Proteins co-immunoprecipitated with MCCA (Mccc1) from hearts of mitolnc-deficient mice

MCCA (gene Mccc1) is the biotin-containing alpha subunit of mitochondrial 3-methylcrotonyl-CoA carboxylase, an enzyme further down the leucine breakdown pathway than the branched-chain ketoacid dehydrogenase complex. Heart lysates from mice lacking the mitochondrial long non-coding RNA mitolnc were immunoprecipitated with an anti-MCCA antibody or control IgG. Bound proteins were identified by label-free mass spectrometry.

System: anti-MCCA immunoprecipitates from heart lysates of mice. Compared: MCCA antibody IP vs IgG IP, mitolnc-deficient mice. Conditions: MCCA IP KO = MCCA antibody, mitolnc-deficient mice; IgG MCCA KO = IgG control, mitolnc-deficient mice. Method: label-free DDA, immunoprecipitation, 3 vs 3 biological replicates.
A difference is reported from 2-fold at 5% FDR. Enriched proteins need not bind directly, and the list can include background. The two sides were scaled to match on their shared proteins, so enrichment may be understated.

Of 626 proteins compared, 4 were enriched.

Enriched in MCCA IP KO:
Mccc1: 280x, 3/3 agree; Mccc2: 280x, 3/3 agree; Mdh1: 9.7x, 3/3 agree.

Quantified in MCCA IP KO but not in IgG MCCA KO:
Rap2c: 3/3 replicates.

The bait co-purifies with its partner MCCC2, the beta subunit of 3-methylcrotonyl-CoA carboxylase, at similar enrichment, as expected for the assembled enzyme.